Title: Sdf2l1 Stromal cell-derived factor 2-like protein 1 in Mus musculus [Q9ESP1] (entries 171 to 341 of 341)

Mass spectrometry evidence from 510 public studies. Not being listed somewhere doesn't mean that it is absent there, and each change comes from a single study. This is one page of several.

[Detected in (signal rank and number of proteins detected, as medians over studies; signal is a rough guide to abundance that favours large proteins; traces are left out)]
- cortical cultures [#2300 of 4200 (1 study)]
- aorta [#2500 of 4800 (1 study)]
- synovial fluid cells [#2000 of 3100 (1 study)]
- dorsal root ganglion [#3200 of 7900 (3 studies, 2700 to 4500)]
- retinal progenitor cells [#2500 of 4700 (1 study)]
- embryonic cerebral cortex [#2700 of 5300 (1 study)]
- cardiac outflow tract [#3000 of 6200 (1 study)]
- kidney [#2900 of 6000 (15 studies, middle half 2600 to 3600)]
- spleen T cells [#2200 of 3300 (1 study)]
- head [#2900 of 5800 (1 study)]
- right ventricle [#2700 of 4900 (2 studies, 2400 to 3000)]
- induced regulatory T cells [#2400 of 3800 (1 study)]
- reprogrammed hepatocytes [#2500 of 3800 (1 study)]
- spinal cord stem cell cultures [#2800 of 4900 (1 study)]
- gonadal adipose tissue [#3200 of 6400 (1 study)]
- lymph node T cells [#3400 of 7000 (1 study)]
- bEnd.3 cells [#2900 of 5300 (2 studies, 2800 to 3100)]
- preCFU-E bone marrow progenitors [#2700 of 4400 (1 study)]
- blastocyst [#2600 of 4200 (1 study)]
- embryo [#3000 of 5400 (2 studies)]
- spermatogonia [#3100 of 5900 (2 studies, 2200 to 4000)]
- forearm bone [#3300 of 6400 (1 study)]
- MH22a cells [#3300 of 6300 (1 study)]
- preMegE bone marrow progenitors [#2700 of 4200 (1 study)]
- hippocampus [#3400 of 6700 (8 studies, middle half 2900 to 3700)]
- late 2-cell embryo [#3000 of 5200 (2 studies, 2500 to 3500)]
- femur [#3300 of 6200 (1 study)]
- fibroblasts [#3300 of 6400 (2 studies, 3100 to 3600)]
- late 1-cell embryo [#3000 of 5200 (2 studies, 2400 to 3700)]
- mini-oocytes [#3300 of 6000 (1 study)]
- pelvis [#3300 of 6100 (1 study)]
- brown adipose tissue [#3600 of 7000 (2 studies, 3200 to 4100)]
- NSC-34 cells [#3500 of 6300 (1 study)]
- AML12 cells [#2800 of 4100 (3 studies, 2000 to 4600)]
- posterior presomitic mesoderm [#3800 of 7400 (1 study)]
- left ventricle [#3100 of 4900 (1 study)]
- muscle stem cells [#3700 of 6900 (1 study)]
- heart [#2900 of 4200 (3 studies, 2200 to 4100)]
- anterior presomitic mesoderm [#3900 of 7500 (1 study)]
- thoracic aorta [#4000 of 7900 (1 study)]
- pancreatic cancer organoids [#3200 of 5100 (1 study)]
- somites [#3900 of 7500 (1 study)]
- cerebral cortex [#3800 of 6800 (7 studies, 2900 to 5500)]
- cerebellum [#3700 of 6500 (4 studies, 3300 to 4300)]
- brain [#3900 of 6800 (16 studies, middle half 3600 to 4400)]
- astrocytes [#3900 of 6800 (2 studies, 3700 to 4100)]
- hypothalamus [#3800 of 6000 (1 study)]
- neocortex [#3500 of 5100 (1 study)]
- spinal cord neural stem cells [#3600 of 5400 (1 study)]
- lung fibroblasts [#4200 of 7100 (1 study)]
- cardiomyocytes [#3700 of 5500 (1 study)]
- diaphragm [#4200 of 6100 (1 study)]
- thalamus [#5200 of 8800 (1 study)]
- cortical neurons [#4600 of 6900 (3 studies, 2700 to 5200)]
- B16-F10 cells [#4800 of 7400 (1 study)]
- retina [#4700 of 6900 (2 studies, 4000 to 5300)]
- kidney tubules [#4600 of 6600 (1 study)]
- primary neurons [#5600 of 9200 (1 study)]
- hippocampal neurons [#5400 of 8000 (1 study)]

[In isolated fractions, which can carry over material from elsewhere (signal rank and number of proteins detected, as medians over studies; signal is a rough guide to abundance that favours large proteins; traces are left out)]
- pancreas, peptide fraction (molecular weight cut-off filtrate) [#67 of 510 (1 study)]
- bone marrow-derived dendritic cells, phagosomes [#180 of 2300 (1 study)]
- RAW264.7 cells, extracellular vesicles [#150 of 930 (1 study)]
- bone marrow, membranes [#530 of 8500 (1 study)]
- GT1-7 cells, mitochondria [#400 of 3400 (1 study)]
- J774 macrophages, light membranes [#500 of 3100 (1 study)]
- mesothelial cells, membranes [#720 of 6000 (1 study)]
- bone marrow-derived macrophages, phagosomes [#480 of 2100 (1 study)]
- small intestinal epithelial cells, membranes [#930 of 6400 (1 study)]
- liver, nuclear extract [#980 of 6500 (1 study)]
- lung, extracellular vesicles [#660 of 2600 (1 study)]
- GT1-7 cells, light organelle pellet [#760 of 3500 (1 study)]
- kidney, nuclear extract [#1200 of 7200 (1 study)]
- liver, mitochondria [#720 of 2700 (1 study)]
- heart, decellularized extracellular matrix [#770 of 2600 (1 study)]
- lung, nuclear extract [#1500 of 7400 (1 study)]
- brain microvessels, microvascular fragments [#2400 of 9100 (1 study)]

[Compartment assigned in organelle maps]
- endoplasmic reticulum [cortical neurons, primary neurons]
- endoplasmic reticulum and golgi apparatus [E14TG2a cells]

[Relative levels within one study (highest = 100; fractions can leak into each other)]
- podocytes 100, mesangial cells 36, glomerular endothelial cells 34
- lung 100, spleen 49, kidney 41, thymus 38
- MII oocytes 100, late 1-cell embryo 88, late 2-cell embryo 81, 4-cell embryo 79, down to blastocyst 20
- cultured microglia 100, BV-2 cells 70, microglia 47
- liver 100, kidney 37, brain 33
- small intestine 100, large intestine 98, liver 70, stomach 54, down to brain 26
- dorsal root ganglion 100, dorsal spinal cord 18
- fractions of neural stem cells: cytosol 100, whole 65, nucleus 21
- fractions of 4T1 cells: motile vesicles 100, 2800 g pellet 26, blebbisomes 25, small extracellular vesicles 10, down to large extracellular vesicles 10

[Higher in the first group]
- high-fat diet vs regular chow diet, 6 months — aorta of Ldlr-deficient mice — 3.7× (n=4)
- LPS + IL-4 stimulation vs naive — primary B cells from mouse lymph nodes, activated in culture — 3.7× (n=3)
- activated vs naive — primary B cells from mouse lymph nodes — 3.7× (n=3)
- LPS and IL-4 (24 h) vs naive — CD19+ B cells sorted from lymph nodes of adult C57BL/6 mice — 3.1× (n=3)
- anti-CD40 + IL-4 (40 h) vs naive — B cells purified from lymph nodes of adult C57BL/6 mice — 3.6× (n=3)
- anti-IgM (40 h) vs naive — B cells purified from lymph nodes of adult C57BL/6 mice — 2× (n=3)
- anti-IgM + anti-CD40 (40 h) vs naive — B cells purified from lymph nodes of adult C57BL/6 mice — 2× (n=3)
- anti-IgM + anti-CD40 + IL-4 (40 h) vs naive — B cells purified from lymph nodes of adult C57BL/6 mice — 3.3× (n=3)
- anti-IgM + IL-4 (40 h) vs naive — B cells purified from lymph nodes of adult C57BL/6 mice — 2.7× (n=3)
- methyl beta-cyclodextrin (24 h) vs vehicle — membrane fraction of bone marrow cells from INR leukemic mice cultured ex vivo — 1.7× (n=3)
- CD3/CD28 activation for 24 h vs non-stimulated, empty vector — primary CD4+ T cells from mice transduced with an empty vector — 1.5× (n=4)
- CD3/CD28 activation for 48 h vs non-stimulated, empty vector — primary CD4+ T cells from mice transduced with an empty vector — 1.6× (n=4)
- wild-type C. rodentium-attached cells (6 dpi) vs uninfected — EpCAM+ colonic epithelial cells sorted from distal colon of C57BL/6 mice — 1.5× (n=3)
- CRM12 C. rodentium-attached cells (6 dpi) vs uninfected — EpCAM+ colonic epithelial cells sorted from distal colon of C57BL/6 mice — 1.5× (n=3)
- lysolecithin lesion at 7 dpi vs no injection — corpus callosum of mice — 2.1× (n=4)
- lysolecithin lesion at 14 dpi vs no injection — corpus callosum of mice — 2× (n=5)
- Beng50 vs untreated, wild-type cells — cultured mouse cells with wild-type ZNG1 — 2.2× (n=4)
- CYLD-deficient vs wild-type, day 3 of reprogramming — mouse embryonic fibroblasts and early iPSC colonies during reprogramming with Yamanaka factors — 1.8× (n=3)
- PD0325901 only (CHIR99021 withdrawn) for 3 days vs 2iL — mouse E14Tg2a embryonic stem cells — 1.6× (n=3)
- medium from Atg7 knockout adipocytes vs medium from wild type adipocytes, both on high-fat diet — medium conditioned for 24 h by gonadal white adipose tissue adipocytes from high-fat-diet-fed mice — 1.7× (n=4)
- 6-AN/Cys@ZIF-8 (24 h) vs untreated — mouse Hepa1-6 hepatoma cells — 1.6× (n=4)
- unilateral ureteral obstruction vs sham operation — kidney of adult mice — 3.5× (n=5)
- Slc33a1 knockout with empty vector vs Slc33a1 cDNA add-back — Slc33a1 knockout KPK mouse lung cancer cells — 1.7× (n=3)
- DEN-induced tumor vs saline-treated liver — mitochondria isolated from liver of adult C3H/HeJ mice — 4× (n=8)
- DEN-induced tumor vs nontumor tissue of DEN-treated mice — mitochondria isolated from liver of adult C3H/HeJ mice — 2.7× (n=9)
- SEKI melanoma xenograft cachexia vs tumour-free controls, females — liver of BALB/c nude mice — 1.5× (n=2)
- 4 weeks vs 1 week of age — liver of C57BL/6J mice — 1.5× (n=10)
- hepatocyte Tsc1 knockout with RagA GTP vs wild type — livers of adult female mice after 24 h fasting — 1.3× (n=4)
- p62 T352A knock-in vs p62 wild type, both with hepatocyte Atg7 knockout — cytoplasmic fraction of livers from 3-month-old C57BL/6 mice — 2×
- bleomycin vs saline, in Vcan heterozygous mice — lung tissue of mice — 2.9× (n=3)
- 24 h activation with anti-CD3/CD28 vs resting, young mice — naive CD4+ T cells purified from spleens of mice — quantified only in young activated (n=3)
- valinomycin vs vehicle — mouse NIH-3T3 fibroblasts — 1.8× (n=3)
- postnatal day 5 vs day 2 — oocytes isolated from mouse ovaries — 3× (n=6)
- beta-cell Atg7 knockout vs littermate control — islets of Langerhans from young adult mice — 2× (n=3)
- 24 h 2D culture of primary hepatocytes vs whole liver — primary hepatocytes isolated from liver of adult male C57BL/6NTac mice and 2D-cultured vs liver of adult male C57BL/6NTac mice — 1.6× (n=8)
- zygotene vs leptotene spermatocytes — sorted male germ cells from mouse testis — 2.1× (n=3)
- early diplotene vs late pachytene spermatocytes — sorted male germ cells from mouse testis — 1.6× (n=3)
- activated (CD11a-positive) vs control (CD11a-negative) CD4+ T cells, in P2rx7 knockout mice — flow-sorted splenic CD4+ T cells from Plasmodium chabaudi-infected mice at day 6 of infection — quantified only in P2rx7-/- activated (n=3)
- smooth muscle-specific LRP1 knockout vs wild type — superior mesenteric artery of 14-week-old mice — quantified only in LRP1 knockout (n=4)

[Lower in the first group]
- 8-cell embryo vs 4-cell embryo — mouse oocytes and preimplantation embryos — 2.6× (n=3)
- Eif4a1 knockout vs wild type — splenic B cells from Cd23-cre mice activated for 24 h on CD40L-expressing feeder cells with IL-4 — 1.9× (n=3)
- blastocyst vs full-grown oocyte — blastocysts from C57BL/6J female x PWK/PhJ male mice, cultured in vitro from 8-cell embryos vs full-grown oocytes of C57BL/6J female mice — 7.5× (n=2)
- Compound 27 Elovl1 inhibitor (7 days) vs vehicle — membrane fraction of bone marrow cells from INR leukemic mice co-cultured with bone marrow endothelial cells — 1.5× (n=3)
- Pex2 knockout vs control — brainstem of 10-day-old mice — 1.6× (n=5)
- Pex2 knockout vs control — cerebellum of 10-day-old mice — 1.8× (n=5)
- 72 h of epiblast-like cell induction vs untreated — mouse embryonic stem cells (E14TG2a) differentiated towards epiblast-like cells — 1.6× (n=4)
- serum/LIF steady state vs 2iL ground state — mouse E14Tg2a embryonic stem cells — 1.7× (n=3)
- epiblast-like stem cells (72 h) vs 2iL ground state — mouse E14Tg2a embryonic stem cells — 1.6× (n=3)
- 96 h vs 0 h — mouse embryonic stem cell-derived gastruloids — 1.5× (n=3)
- IMT vs vehicle, both on a chow diet — liver tissue of adult male C57BL/6N mice on a chow diet — 1.8× (n=3)
- IMT vs vehicle, both on a chow diet — ultrapure mitochondria isolated from liver of adult male C57BL/6N mice on a chow diet — 1.8× (n=3)
- IMT vs vehicle, both on a high-fat diet — ultrapure mitochondria isolated from liver of adult male C57BL/6N mice on a high-fat diet — 1.9× (n=3)
- high-fat diet vs regular chow diet, 6 months — liver of Ldlr-deficient mice — 1.7× (n=6)
- liver-specific Lonp1 knockout vs wild type — liver of mice — 2.1× (n=3)
- hepatocyte-specific Atg7 knockout vs control — cytoplasmic fraction of livers from 3-month-old C57BL/6 mice — 2.3×
- 450 mOsm/l medium vs 350 mOsm/l control, both at 37 °C — quiescent primary lung fibroblasts from mice, grown to confluence in culture — 1.5× (n=2)
- 32 °C vs 37 °C, both in 350 mOsm/l medium — quiescent primary lung fibroblasts from mice, grown to confluence in culture — 2.5× (n=2)
- 4F mini-oocytes (day 21) vs in vivo fully grown oocytes — oocyte-like cells (mini-oocytes) induced in culture from mouse embryonic stem cells vs fully grown oocytes collected from ovaries of mice — 4.3× (n=3)
- 8F mini-oocytes (day 21) vs in vivo fully grown oocytes — oocyte-like cells (mini-oocytes) induced in culture from mouse embryonic stem cells vs fully grown oocytes collected from ovaries of mice — 2.9× (n=3)
- DMXAA (4 h) vs DMSO — serum-free conditioned medium of mouse RAW264.7 macrophage cells — 2.3× (n=3)
- cold (5 °C) vs thermoneutral (30 °C), 3 weeks — subcutaneous white adipose tissue of male C57BL/6J mice — 1.6× (n=5)

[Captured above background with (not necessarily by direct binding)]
- anti-EZH2 pull-down vs IgG control — immunoprecipitates from the cytoplasmic fraction of mouse B16 melanoma cells — quantified only in EZH2 IP (n=3)
- Twinkle-K320E-APEX2 vs empty vector — APEX2 proximity-labelling streptavidin pull-downs from mouse C2C12 myoblasts — quantified only in K320E-APEX2 (n=3)
- wild-type bait pull-down vs control pull-down — affinity pull-downs from cultured mouse cells — quantified only in wild-type bait (n=3)
- ATG7(2) pull-down vs empty vector pull-down — anti-FLAG pull-downs from Atg7 knockout mouse embryonic fibroblasts — 6.3× (n=3)
- PROX1 pull-down vs IgG control, with benzonase — benzonase-treated chromatin immunoprecipitates from formaldehyde-crosslinked liver of C57BL/6N mice — quantified only in PROX1 (n=4)
- PROX1 pull-down vs IgG control — chromatin immunoprecipitates from formaldehyde-crosslinked liver of C57BL/6N mice — quantified only in PROX1 (n=4)

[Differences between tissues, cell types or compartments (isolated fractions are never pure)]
- MoVes vs small EVs — extracellular vesicles from mouse 4T1 breast cancer cells — 11× higher (n=3)
- MoVes vs large EVs — extracellular vesicles from mouse 4T1 breast cancer cells — 8.6× higher (n=3)
- isolated brain endothelial cells vs full brain tissue — Mus musculus — 3.2× higher (n=4)
- cTECs vs mTECs — Mus musculus — 1.5× lower (n=3)
- distal vs proximal colon epithelium — Mus musculus — 1.7× lower (n=4)
- dorsal spinal cord vs dorsal root ganglia — Mus musculus — 5.5× lower (n=6)
- kidney vs liver, ZT7 — Mus musculus nuclear extract — 3.5× lower (n=3)
- left atrium vs left ventricle — heart tissue of mice — 2.1× higher (n=3)
- liver vs brain — Mus musculus — 3× higher (n=2)
- lung vs kidney — Mus musculus — 2.2× higher (n=3)
- lung vs liver, ZT7 — Mus musculus nuclear extract — 1.8× lower (n=3)
- nucleus vs whole cell input — mouse neural stem cells — 2.8× lower (n=4)
- nucleus vs cytosol — mouse neural stem cells — 4.5× lower (n=4)
- podocytes vs endothelial cells — Mus musculus — 2.6× higher (n=5)
- exosomes vs parental cell lysate — Mus musculus T-cell blasts — 5.4× lower (n=3)
- TIS vs parental cell lysate — Mus musculus T-cell blasts — 8.1× lower (n=3)
- exosomes vs parental cell lysate — Mus musculus T-cell blasts — 3.3× lower (n=3)